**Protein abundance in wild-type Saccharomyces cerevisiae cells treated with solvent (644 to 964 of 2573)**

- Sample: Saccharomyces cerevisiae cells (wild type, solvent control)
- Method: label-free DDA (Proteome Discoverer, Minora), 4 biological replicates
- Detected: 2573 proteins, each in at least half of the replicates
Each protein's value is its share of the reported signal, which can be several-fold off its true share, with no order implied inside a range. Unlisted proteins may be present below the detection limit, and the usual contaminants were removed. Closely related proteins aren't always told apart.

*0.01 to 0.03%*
Symbol,Description
ADE1,Phosphoribosylaminoimidazole-succinocarboxamide synthase
ADE4,Amidophosphoribosyltransferase
ADH6,NADP-dependent alcohol dehydrogenase 6
AEP1,"ATPase expression protein 1, mitochondrial"
AIM2,Protein AIM2
AIM23,"Altered inheritance of mitochondria protein 23, mitochondrial"
AIM24,"Altered inheritance of mitochondria protein 24, mitochondrial"
AIM45,"Probable electron transfer flavoprotein subunit alpha, mitochondrial"
ALD2,Aldehyde dehydrogenase [NAD(P)+] 1
ALG5,Dolichyl-phosphate beta-glucosyltransferase
ANR2,Uncharacterized protein ANR2
APA1,Protein APA1
APT1,Adenine phosphoribosyltransferase 1
ARC18,Actin-related protein 2/3 complex subunit 3
ARC19,Actin-related protein 2/3 complex subunit 4
ARC35,Actin-related protein 2/3 complex subunit 2
ARF1,ADP-ribosylation factor 1
"ARG5,6","Protein ARG5,6, mitochondrial"
ARO2,Chorismate synthase ARO2
ARX1,Probable metalloprotease ARX1
ASN1,Asparagine synthetase [glutamine-hydrolyzing] 1
ASN2,Asparagine synthetase [glutamine-hydrolyzing] 2
ASP1,L-asparaginase 1
BDH1,"(R,R)-butanediol dehydrogenase"
BI3,Cytochrome b mRNA maturase bI3
BNA3,Probable kynurenine--oxoglutarate transaminase BNA3
BNA5,Kynureninase
BRO1,Vacuolar-sorting protein BRO1
CAK1,Serine/threonine-protein kinase CAK1
CAP1,F-actin-capping protein subunit alpha
CAP2,F-actin-capping protein subunit beta
CBP3,"Protein CBP3, mitochondrial"
CBR1,NADH-cytochrome b5 reductase 1
CCT4,T-complex protein 1 subunit delta
CCT6,T-complex protein 1 subunit zeta
CDC10,Cell division control protein 10
CDC11,Cell division control protein 11
CDC3,Cell division control protein 3
CDC37,Hsp90 co-chaperone Cdc37
CDC39,General negative regulator of transcription subunit 1
CDS1,Phosphatidate cytidylyltransferase
CIR1,Probable electron transfer flavoprotein subunit beta
CIR2,"Probable electron transfer flavoprotein-ubiquinone oxidoreductase, mitochondrial"
CIT3,"Citrate synthase 3, mitochondrial"
CKA1,Casein kinase II subunit alpha
CMK1,Calcium/calmodulin-dependent protein kinase I
COX20,"Cytochrome c oxidase assembly protein COX20, mitochondrial"
COX5A,"Cytochrome c oxidase subunit 5A, mitochondrial"
CRC1,Mitochondrial carnitine carrier
CRP1,Cruciform DNA-recognizing protein 1
CSE1,Importin alpha re-exporter
CSR1,Phosphatidylinositol transfer protein CSR1
CTR86,Ataxin-10 homolog
CWH41,Mannosyl-oligosaccharide glucosidase
CYC8,General transcriptional corepressor CYC8
CYM1,"Presequence protease, mitochondrial"
DBP1,ATP-dependent RNA helicase DBP1
DBP2,ATP-dependent RNA helicase DBP2
DEF1,RNA polymerase II degradation factor 1
DHH1,ATP-dependent RNA helicase DHH1
DOA1,Protein DOA1
DOP1,Protein DOP1
DPH5,Diphthine methyl ester synthase
DPL1,Sphingosine-1-phosphate lyase
DSD1,D-serine dehydratase
DYS1,Deoxyhypusine synthase
ECM25,Protein ECM25
ECM4,Glutathione S-transferase omega-like 2
EHD3,Small ribosomal subunit protein mS47
EMC1,ER membrane protein complex subunit 1
EMP47,Protein EMP47
ENT3,Epsin-3
ERG1,Squalene epoxidase ERG1
ERP1,Protein ERP1
ERR1,Enolase-related protein 1
ERV29,ER-derived vesicles protein ERV29
FAA4,Long-chain-fatty-acid--CoA ligase 4
FBP26,"Fructose-2,6-bisphosphatase"
FES1,Hsp70 nucleotide exchange factor FES1
FMP40,"Protein adenylyltransferase SelO, mitochondrial"
FMP45,SUR7 family protein FMP45
FPR3,Peptidyl-prolyl cis-trans isomerase
GAA1,GPI transamidase component GAA1
GAS1,"1,3-beta-glucanosyltransferase GAS1"
GAS5,"1,3-beta-glucanosyltransferase GAS5"
GCD7,Translation initiation factor eIF2B subunit beta
GDH3,NADP-specific glutamate dehydrogenase 2
GEM1,Mitochondrial Rho GTPase 1
GGA1,ADP-ribosylation factor-binding protein GGA1
GGA2,ADP-ribosylation factor-binding protein GGA2
GGC1,Mitochondrial GTP/GDP carrier protein 1
GIT1,Glycerophosphoinositol transporter 1
GLO1,Glyoxalase I
GLO2,"Hydroxyacylglutathione hydrolase, cytoplasmic isozyme"
GLO3,ADP-ribosylation factor GTPase-activating protein GLO3
GLR1,Glutathione reductase
GPP1,Glycerol-1-phosphate phosphohydrolase 1
GPT2,Glycerol-3-phosphate O-acyltransferase 2
GSF2,Glucose-signaling factor 2
GSH2,Glutathione synthetase GSH2
GYP7,GTPase-activating protein GYP7
HEM15,"Ferrochelatase, mitochondrial"
HMG1,3-hydroxy-3-methylglutaryl-coenzyme A reductase 1
HNT1,Adenosine 5'-monophosphoramidase HNT1
HSM3,DNA mismatch repair protein HSM3
ICL2,Mitochondrial 2-methylisocitrate lyase ICL2
IML2,Inclusion body clearance protein IML2
IRC24,Benzil reductase ((S)-benzoin forming) IRC24
ISD11,Protein ISD11
KAP95,Importin subunit beta-1
KIN1,Serine/threonine protein kinase KIN1
KRE6,Beta-glucan synthesis-associated protein KRE6
LIA1,Deoxyhypusine hydroxylase
LPX1,Peroxisomal membrane protein LPX1
LSM4,LSM complex subunit LSM4
LYS1,"Saccharopine dehydrogenase [NAD(+), L-lysine-forming]"
LYS2,L-2-aminoadipate reductase
LYS20,"Homocitrate synthase, cytosolic isozyme"
MAE1,"NAD-dependent malic enzyme, mitochondrial"
MAP2,Methionine aminopeptidase 2
MAS1,Mitochondrial-processing peptidase subunit beta
MAS2,Mitochondrial-processing peptidase subunit alpha
MDG1,Signal transduction protein MDG1
MDJ1,"DnaJ homolog 1, mitochondrial"
MDV1,Mitochondrial division protein 1
MET7,Folylpolyglutamate synthase
MHO1,MEMO1 family protein MHO1
MIC10,MICOS complex subunit MIC10
MIS1,"C-1-tetrahydrofolate synthase, mitochondrial"
MPM1,Mitochondrial peculiar membrane protein 1
MRH1,Protein MRH1
MSC3,Meiotic sister-chromatid recombination protein 3
MSP1,Outer mitochondrial transmembrane helix translocase
MSS116,"ATP-dependent RNA helicase MSS116, mitochondrial"
MSS51,"Protein MSS51, mitochondrial"
MTC1,Maintenance of telomere capping protein 1
MYO3,Myosin-3
NAP1,Nucleosome assembly protein
NAR1,Cytosolic Fe-S cluster assembly factor NAR1
NAT1,N-terminal acetyltransferase A complex subunit NAT1
NFS1,"Cysteine desulfurase, mitochondrial"
NIF3,NGG1-interacting factor 3
NOC2,Nucleolar complex protein 2
NOP2,25S rRNA (cytosine(2870)-C(5))-methyltransferase
NOP58,Nucleolar protein 58
NPL6,Chromatin structure-remodeling complex subunit RSC7
NSP1,Nucleoporin NSP1
NSR1,Nuclear localization sequence-binding protein
NUP2,Nucleoporin NUP2
OM14,Mitochondrial outer membrane protein OM14
OPY1,Pleckstrin homology domain protein OPY1
OSH7,Oxysterol-binding protein homolog 7
OXP1,5-oxoprolinase
PAN1,Actin cytoskeleton-regulatory complex protein PAN1
PAT1,Deadenylation-dependent mRNA-decapping factor PAT1
PBP1,PAB1-binding protein 1
PDC5,Pyruvate decarboxylase isozyme 2
PDC6,Pyruvate decarboxylase isozyme 3
PDX3,Pyridoxamine 5'-phosphate oxidase
PHB2,Prohibitin-2
PHO86,Inorganic phosphate transporter PHO86
PIC2,Mitochondrial phosphate carrier protein 2
PIH1,Protein interacting with Hsp90 1
POB3,FACT complex subunit POB3
POL30,Proliferating cell nuclear antigen
POM33,Pore membrane protein of 33 kDa
POX1,Acyl-coenzyme A oxidase
PRE1,Proteasome subunit beta type-4
PRE10,Probable proteasome subunit alpha type-7
PRE2,Proteasome subunit beta type-5
PRE3,Proteasome subunit beta type-1
PRE6,Proteasome subunit alpha type-4
PRE8,Proteasome subunit alpha type-2
PRE9,Proteasome subunit alpha type-3
PRM15,Phosphoribomutase
PRO1,Glutamate 5-kinase
PRS1,Ribose-phosphate pyrophosphokinase 1
PRS3,Ribose-phosphate pyrophosphokinase 3
PRS5,Ribose-phosphate pyrophosphokinase 5
PTK2,Serine/threonine-protein kinase PTK2/STK2
PUF6,Pumilio homology domain family member 6
PYC2,Pyruvate carboxylase 2
PYK2,Pyruvate kinase 2
PYP1,Polyol phosphate phosphatase PYP1
QCR10,"Cytochrome b-c1 complex subunit 10, mitochondrial"
RDI1,Rho GDP-dissociation inhibitor
RDL1,Thiosulfate:glutathione sulfurtransferase
REE1,Regulation of enolase protein 1
RET2,Coatomer subunit delta
RFA1,Replication factor A protein 1
RIM1,"Single-stranded DNA-binding protein RIM1, mitochondrial"
RPB7,DNA-directed RNA polymerase II subunit RPB7
RPC40,DNA-directed RNA polymerases I and III subunit RPAC1
RPL24A,Large ribosomal subunit protein eL24A
RPL24B,Large ribosomal subunit protein eL24B
RPL26A,Large ribosomal subunit protein uL24A
RPL26B,Large ribosomal subunit protein uL24B
RPL33A,Large ribosomal subunit protein eL33A
RPL42A,Large ribosomal subunit protein eL42A
RPN11,Ubiquitin carboxyl-terminal hydrolase RPN11
RPN12,26S proteasome regulatory subunit RPN12
RPN8,26S proteasome regulatory subunit RPN8
RPO21,DNA-directed RNA polymerase II subunit RPB1
RPS10B,Small ribosomal subunit protein eS10B
RPS14A,Small ribosomal subunit protein uS11A
RPS28A,Small ribosomal subunit protein eS28A
RPS29A,Small ribosomal subunit protein uS14A
RPT3,26S proteasome regulatory subunit 6B homolog
RPT4,26S proteasome subunit RPT4
RPT5,26S proteasome regulatory subunit 6A
RRP12,Ribosomal RNA-processing protein 12
RRP5,rRNA biogenesis protein RRP5
RSA4,Ribosome assembly protein 4
RSM23,Small ribosomal subunit protein mS29
RTC3,Restriction of telomere capping protein 3
RVS167,Reduced viability upon starvation protein 167
SAF1,SCF-associated factor 1
SAM1,S-adenosylmethionine synthase 1
SAM2,S-adenosylmethionine synthase 2
SBA1,Co-chaperone protein SBA1
SCD5,Protein SCD5
SDS23,Protein SDS23
SDS24,Protein SDS24
SEC18,Vesicular-fusion protein SEC18
SEC61,Protein transport protein SEC61
SEC7,ADP-ribosylation factor guanine nucleotide-exchange factor SEC7
SEG1,Eisosome protein SEG1
SER1,Phosphoserine aminotransferase
SEY1,Protein SEY1
SFA1,S-(hydroxymethyl)glutathione dehydrogenase
SFM1,Protein arginine N-methyltransferase SFM1
SGT1,Protein SGT1
SHP1,UBX domain-containing protein 1
SMT3,Ubiquitin-like protein SMT3
SNF1,Carbon catabolite-derepressing protein kinase
SOL4,6-phosphogluconolactonase 4
SPF1,Endoplasmic reticulum transmembrane helix translocase
SPT6,Transcription elongation factor SPT6
SRP1,Importin subunit alpha
SRP21,Signal recognition particle subunit SRP21
SRP40,Suppressor protein SRP40
SRP54,Signal recognition particle subunit SRP54
SRP68,Signal recognition particle subunit SRP68
SRP72,Signal recognition particle subunit SRP72
SSD1,Protein SSD1
STT3,Dolichyl-diphosphooligosaccharide--protein glycosyltransferase subunit STT3
SUI3,Eukaryotic translation initiation factor 2 subunit beta
SVL3,Styryl dye vacuolar localization protein 3
SWH1,Oxysterol-binding protein homolog 1
SXM1,Importin beta SMX1
SYH1,SMY2 homolog 2
TAF6,SAGA complex/transcription factor TFIID complex subunit TAF6
TCB1,Tricalbin-1
TCB3,Tricalbin-3
THI20,Hydroxymethylpyrimidine/phosphomethylpyrimidine kinase THI20
THR1,Homoserine kinase
TIF11,Eukaryotic translation initiation factor 1A
TIF35,Eukaryotic translation initiation factor 3 subunit G
TIF4632,Eukaryotic initiation factor 4F subunit p130
TIM50,Mitochondrial import inner membrane translocase subunit TIM50
TIM9,Mitochondrial import inner membrane translocase subunit TIM9
TIP41,Type 2A phosphatase activator TIP41
TPS3,Trehalose synthase complex regulatory subunit TPS3
TRX1,Thioredoxin-1
TRX3,"Thioredoxin-3, mitochondrial"
TSC13,Very-long-chain enoyl-CoA reductase
TUB1,Tubulin alpha-1 chain
UBA4,Adenylyltransferase and sulfurtransferase UBA4
UFD1,Ubiquitin fusion degradation protein 1
UGA2,Succinate-semialdehyde dehydrogenase [NADP(+)]
URA1,Dihydroorotate dehydrogenase (fumarate)
URA4,Dihydroorotase
URA6,Uridylate kinase
URA8,CTP synthase 2
UTP5,U3 small nucleolar RNA-associated protein 5
VAC8,Vacuolar protein 8
VAN1,Mannan polymerase I complex VAN1 subunit
VMA6,V-type proton ATPase subunit d
VPS29,Vacuolar protein sorting-associated protein 29
VTC4,Vacuolar transporter chaperone complex subunit 4
WRS1,"Tryptophan--tRNA ligase, cytoplasmic"
XKS1,Xylulose kinase
YBR053C,Uncharacterized protein YBR053C
YBR096W,Probable thioesterase YBR096W
YBT1,ATP-dependent bile acid permease
YCF1,Metal resistance protein YCF1
YDL086W,Putative carboxymethylenebutenolidase
YDL218W,Uncharacterized membrane protein YDL218W
YDR061W,Uncharacterized ABC transporter ATP-binding protein YDR061W
YET1,Endoplasmic reticulum transmembrane protein 1
YET3,Endoplasmic reticulum transmembrane protein 3
YFR006W,Uncharacterized peptidase YFR006W
YGR054W,Eukaryotic translation initiation factor 2A
YGR266W,Uncharacterized protein YGR266W
YHR097C,Uncharacterized protein YHR097C
YJL070C,Inactive deaminase YJL070C
YJU3,Monoglyceride lipase
YKL063C,Uncharacterized protein YKL063C
YKL107W,Uncharacterized oxidoreductase YKL107W
YKR018C,IML2-like protein YKR018C
YLF2,Obg-like ATPase homolog
YLR345W,"Putative 6-phosphofructo-2-kinase/fructose-2,6-bisphosphatase YLR345W"
YME1,Mitochondrial inner membrane i-AAA protease supercomplex subunit YME1
YME2,Mitochondrial escape protein 2
YMR315W,Uncharacterized protein YMR315W
YNL194C,Uncharacterized plasma membrane protein YNL194C
YNL247W,Cysteine--tRNA ligase
YNR034W-A,Uncharacterized protein YNR034W-A
YOL057W,Probable dipeptidyl peptidase 3
YOP1,Protein YOP1
YPR098C,Uncharacterized mitochondrial outer membrane protein YPR098C
YPR148C,Uncharacterized protein YPR148C
YPR172W,Pyridoxamine 5'-phosphate oxidase homolog
YPT52,GTP-binding protein YPT52
YRB1,Ran-specific GTPase-activating protein 1
YRB30,Ran-specific GTPase-activating protein 30
ZPR1,Zinc finger chaperone ZPR1

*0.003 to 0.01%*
Gene,Name
GAL7,Galactose-1-phosphate uridylyltransferase
OMS1,"Methyltransferase OMS1, mitochondrial"
RBK1,Ribokinase
YTA12,Mitochondrial inner membrane m-AAA protease component YTA12